== PCGF2 Polycomb group RING finger protein 2, Homo sapiens [P35227] ==

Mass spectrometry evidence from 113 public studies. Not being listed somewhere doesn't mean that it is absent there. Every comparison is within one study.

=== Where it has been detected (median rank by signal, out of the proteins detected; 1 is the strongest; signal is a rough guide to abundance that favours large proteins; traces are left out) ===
- MAST109 cells [no. 1400 of 8700 (1 study)]
- Mast97 cells [no. 1400 of 8700 (1 study)]
- KCNR cells [no. 1500 of 8700 (1 study)]
- fibroblasts (Homo sapiens with Human betaherpesvirus 5) [no. 1700 of 6900 (1 study)]
- A2780 cells [no. 2400 of 7300 (1 study)]
- fibroblasts [no. 2400 of 7000 (2 studies, 2200 to 2600)]
- fibroblasts (Homo sapiens with Murine respirovirus) [no. 2600 of 7300 (1 study)]
- lymphoma cell lines [no. 3000 of 9100 (1 study)]
- neurons [no. 2500 of 5800 (1 study)]
- 22Rv1 cells [no. 2500 of 4900 (3 studies, 2000 to 4400)]
- double-positive cells [no. 2700 of 5800 (1 study)]
- U2OS cells [no. 3800 of 9300 (2 studies, 2000 to 5700)]
- NCI-H2030 cells [no. 3600 of 7900 (1 study)]
- A549 cells (Homo sapiens with Influenza A virus) [no. 3900 of 8800 (2 studies, 2200 to 5500)]
- SH-SY5Y cells [no. 4000 of 9400 (5 studies, 1100 to 5000)]
- SEM cells [no. 3700 of 8100 (1 study)]
- Calu-3 cells (Homo sapiens with Severe acute respiratory syndrome coronavirus 2) [no. 3700 of 7400 (1 study)]
- N/TERT-1 keratinocytes [no. 3600 of 6900 (1 study)]
- neural progenitor cells [no. 3700 of 7300 (3 studies, 3100 to 5000)]
- iPSC-derived cardiomyocytes [no. 4600 of 11000 (1 study)]
- MCF7 cells [no. 4100 of 8300 (2 studies, 2700 to 5400)]
- HT-29 cells [no. 4300 of 9100 (3 studies, 2800 to 6800)]
- IMR-90 cells [no. 4200 of 8500 (1 study)]
- germinal vesicle oocytes [no. 3500 of 6000 (1 study)]
- DAOY cells [no. 3800 of 7000 (1 study)]
- K562 cells [no. 4000 of 7700 (2 studies, 3400 to 4700)]
- WM239A cells [no. 3900 of 7200 (1 study)]
- T47D cells [no. 3600 of 5900 (1 study)]
- induced pluripotent stem cells [no. 4200 of 7800 (8 studies, middle half 3800 to 5100)]
- embryoid bodies [no. 4100 of 7200 (1 study)]
- SW1990 cells [no. 4100 of 7000 (1 study)]
- BT-549 cells [no. 4200 of 7500 (1 study)]
- HepG2 cells [no. 4400 of 7800 (7 studies, 3200 to 5800)]
- embryonic stem cells [no. 5000 of 9300 (2 studies, 4100 to 5800)]
- MRC-5 cells (Homo sapiens with Simian adenovirus Y25 with Severe acute respiratory syndrome coronavirus 2) [no. 4000 of 5900 (1 study)]
- induced neurons [no. 4700 of 8100 (2 studies, 3900 to 5500)]
- BT-474 cells [no. 4700 of 8000 (2 studies, 3800 to 5600)]
- 2-cell embryo [no. 4200 of 6100 (1 study)]
- MRC-5 cells [no. 4100 of 5900 (1 study)]
- Flp-In T-REx 293 cells [no. 4900 of 8300 (1 study)]
- LNCaP AI cells [no. 4500 of 6700 (1 study)]
- Huh7 cells [no. 4700 of 7200 (1 study)]
- SUM159PT cells [no. 4400 of 6400 (1 study)]
- cancer cell lines [no. 4800 of 7300 (1 study)]
- SK-MEL-2 cells [no. 5000 of 8000 (1 study)]
- HFFF-TERT fibroblasts (Homo sapiens with human cytomegalovirus) [no. 4800 of 7300 (1 study)]
- HEK293 cells [no. 5100 of 8300 (4 studies, 3200 to 7300)]
- HFFF-TERT fibroblasts (Homo sapiens with Human betaherpesvirus 5) [no. 5000 of 7800 (1 study)]
- iPSC-derived neural cells [no. 5200 of 8300 (1 study)]
- HEK293T cells [no. 5200 of 8100 (5 studies, 2500 to 5700)]
- Jurkat cells [no. 5300 of 8400 (2 studies, 4800 to 5900)]
- 1321N1 cells [no. 6000 of 11000 (1 study)]
- cultured cancer cells [no. 5300 of 8300 (1 study)]
- LPS141 cells [no. 5300 of 8200 (1 study)]
- RKO cells [no. 5000 of 7300 (1 study)]
- A549 cells [no. 5400 of 8400 (4 studies, 4200 to 6400)]
- HMC3 cells [no. 5300 of 8100 (2 studies, 5200 to 5500)]
- colon organoids [no. 5200 of 7500 (1 study)]
- A375 cells [no. 5700 of 8600 (2 studies, 5500 to 5900)]
- SK-MEL-147 cells [no. 5500 of 8000 (1 study)]
- D283 Med cells [no. 6100 of 9600 (1 study)]
- HCT116 cells [no. 6000 of 9000 (3 studies, 5200 to 7200)]
- SK-MEL-28 cells [no. 6700 of 11000 (1 study)]
- PSN1 cells [no. 6200 of 8900 (1 study)]
- ovarian tumor [no. 6200 of 8900 (1 study)]
- NCI-H660 cells [no. 6400 of 9500 (1 study)]
- MDA-MB-468 cells [no. 7100 of 11000 (1 study)]
- Merkel cell carcinoma xenograft tumor (Homo sapiens with Mus musculus) [no. 7200 of 11000 (1 study)]

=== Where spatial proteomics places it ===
- nucleus [NCI-H1568 cells, NCI-H1975 cells, NCI-H2009 cells, NCI-H727 cells, HEK293 cells]
- high-density nucleosol, including ribosome [HCC827 cells, MCF7 cells, NCI-H322 cells, U251 cells]

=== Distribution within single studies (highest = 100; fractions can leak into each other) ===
- autonomic ganglia cancer cell lines 100, bone cancer cell lines 79, endometrium cancer cell lines 74, soft tissue cancer cell lines 68, down to pleura cancer cell lines 28
- T47D cells 100, CAL-51 cells 78, HCC38 cells 75, MDA-MB-157 cells 70, down to HCC1419 cells 40
- HCC1599 cells 100, HCC1937 cells 88, MDA-MB-231 cells 75, HCC2157 cells 63, down to BT-549 cells 49
- ALL-SIL cells 100, REH cells 97, PEER cells 95, COG-LL-402h cells 94, down to COG-LL-394h cells 17
- NCI-H2030 cells 100, SK-MEL-2 cells 48, MCF7 cells 42, LPS141 cells 40, down to NCI-H1975 cells 15
- fractions of neural stem cells: nucleus 100, whole 25, cytosol 14

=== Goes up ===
- cortical organoids (IDMA medium) vs undifferentiated iPSCs, in 10-week cortical organoids differentiated from human induced pluripotent stem cells vs human induced pluripotent stem cells (UCLiOO017-A-1 line): quantified only in IDMA organoid (n=3)
- invasive carcinoma vs FOXJ1-negative epithelium, in laser-microdissected epithelial cells from human fallopian tube lesions and high-grade serous carcinoma: 2× (n=6)
- C6L-deleted vs wild-type vaccinia virus infection (12 h), in human HFFF-TERT fibroblasts: 1.3× (n=3)
- MG132 (from 2 h after infection) vs no MG132, in vaccinia virus infection at 12 h, in human HFFF-TERT fibroblasts: 1.6× (n=3)
- 10 mM FAC with copper vs 10 mM FAC alone, in human Huh7 hepatoma cells: 1.6× (n=4)
- day 5 vs day 3 of doxycycline-induced NGN3 differentiation, in human NGN3-inducible iPSC-derived neurons (NGN3m line) differentiated in culture: 1.5× (n=3)
- day 7 of differentiation vs day 0 iPSCs, in human Ff-I01 iPSCs differentiated into hepatocyte-like cells in 2D culture: 1.5× (n=3)
- large cell neuroendocrine carcinoma vs adenocarcinoma, in early-stage non-small cell lung cancer tumours: 1.7× (n=10)
- CD44 siRNA knockdown vs control, in human MDA-MB-231 breast cancer cells: 1.3× (n=3)
- wild-type FLI1 overexpression vs empty vector, in human MEG-01 megakaryoblastic cells: 1.5× (n=4)
- differentiated vs undifferentiated, wild type, in human SH-SY5Y neuroblastoma cells: 2× (n=3)
- reconditioning with whole blood vs decellularized, in tissue-engineered human veins: 2× (n=15)

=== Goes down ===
- differentiated cells vs stem cells, in differentiated epithelial cells of human colon organoids grown in vitro vs stem cells of human colon organoids grown in vitro: 1.5× (n=3)
- WEHI-092 (10 µM, 6 h) vs DMSO, in human DLD-1 colorectal cancer cells: 2.7× (n=5)
- WEHI-092 (6 h) vs DMSO, in human DLD-1 colorectal adenocarcinoma cells: 2.7× (n=5)
- embryoid body differentiation vs undifferentiated stem cells, in embryoid bodies differentiated from human HS980 embryonic stem cells vs human HS980 embryonic stem cells: 1.5× (n=3)
- 5 µM FRB44 vs untreated, in patient-derived GNS166 glioma stem cells cultured as adherent neural stem cell cultures: 1.8× (n=4)
- BRG1 knockout after 8 months vs early time point, in human HCT116 colorectal cancer cells: 1.7× (n=2)
- chronic heat stress 39 °C for 1 day vs 37 °C, Hsp90β knockout, in human HEK293T cells: 1.7× (n=3)
- vaccinia virus 18 h vs 18 h mock, in human HFFF-TERT fibroblasts: 1.8× (n=3)
- MVA infection with cytosine arabinoside (18 h) vs mock-infected, in human HFFF-TERT telomerase-immortalised foreskin fibroblasts: 1.9× (n=2)
- induced hepatocytes vs iPSCs, both control, in induced hepatocytes differentiated from human iPSCs in culture vs human induced pluripotent stem cells: quantified only in iPSC control (n=5)
- day 1 vs day 0 of neuronal differentiation, in H9 human embryonic stem cells differentiating into induced neurons by NGN2 induction: 1.4× (n=2)
- day 2 vs day 0 of neuronal differentiation, in H9 human embryonic stem cells differentiating into induced neurons by NGN2 induction: 1.6× (n=2)
- day 4 vs day 0 of neuronal differentiation, in H9 human embryonic stem cells differentiating into induced neurons by NGN2 induction: 1.5× (n=2)
- day 6 vs day 0 of neuronal differentiation, in H9 human embryonic stem cells differentiating into induced neurons by NGN2 induction: 1.4× (n=2); this study has 2 more such comparisons
- day 7 of neuronal induction vs undifferentiated iPSCs, in human iPSC-derived cells carrying doxycycline-inducible NGN2, cultured feeder-free: 1.6× (n=3)
- day 14 of neuronal induction vs undifferentiated iPSCs, in human iPSC-derived cells carrying doxycycline-inducible NGN2, cultured feeder-free: 1.8× (n=3)
- day 17 of differentiation vs day 0, in human induced pluripotent stem cells differentiated into keratinocytes in culture: 2.5× (n=5)
- day 13 of differentiation vs day 0 iPSCs, in human Ff-I01 iPSCs differentiated into hepatocyte-like cells in 2D culture: 2× (n=3)
- day 17 of differentiation vs day 0 iPSCs, in human Ff-I01 iPSCs differentiated into hepatocyte-like cells in 2D culture: 2.5× (n=2)
- day 21 of differentiation vs day 0 iPSCs, in human Ff-I01 iPSCs differentiated into hepatocyte-like cells in 2D culture: 3.5× (n=3)
- palbociclib (7 days) vs DMSO, serum-free medium for the last 24 h, in human MDA-MB-231 breast cancer cells: 1.3× (n=3)
- radioresistant OE33R vs parental radiosensitive OE33P, in human OE33 oesophageal adenocarcinoma cells: 1.5× (n=4)
- day 59 duct-like organoids vs day 13 pancreatic progenitors, in pancreatic cells differentiated in vitro from human embryonic stem cell line HUES8: 1.5× (n=3)
- 5 uM brequinar (7 days) vs DMSO, in human PaTu-8902 pancreatic cancer cells: 1.5× (n=3)
- 2% DMSO vs N2B27 medium without DMSO, in human naive pluripotent stem cells differentiated in 2D culture toward trophectoderm: 2.3×

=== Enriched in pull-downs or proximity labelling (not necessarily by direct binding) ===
- CBX2 pull-down vs parental control, in nuclear extract pull-downs from human diffuse midline glioma cells: quantified only in CBX2 wild-type (n=3)
- RING1B pull-down vs IgG control, cycling cells, in anti-RING1B pull-downs from human fibroblasts vs anti-IgG pull-downs from human fibroblasts: quantified only in Cycling RING1B (n=3)
- RING1B pull-down vs IgG control, quiescent cells, in anti-RING1B pull-downs from human fibroblasts vs anti-IgG pull-downs from human fibroblasts: quantified only in Quiescent RING1B (n=3)
- EZH2 ProtA-TurboID vs IgG control, after DMSO, in human NCI-H69 small cell lung cancer cells: 3.1× (n=3)

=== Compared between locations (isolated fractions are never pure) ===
- nuclear fraction vs cytoplasmic fraction, in Homo sapiens HEK293F cells: quantified only in nucleus input (n=4)
- nucleus vs whole cell input, in human neural stem cells: 3.8× higher (n=4)
- nucleus vs cytosol, in human neural stem cells: 6.5× higher (n=4)
- PC3 vs 22RV1 cells, both vehicle controls in full medium, in Homo sapiens: 7.3× lower (n=2)

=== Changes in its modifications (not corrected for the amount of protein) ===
- K234 acetylation (P35227): HDAC3 knockout with catalytically inactive HDAC3 vs wild type, in human HAP1 cells: 1.9× higher (n=3)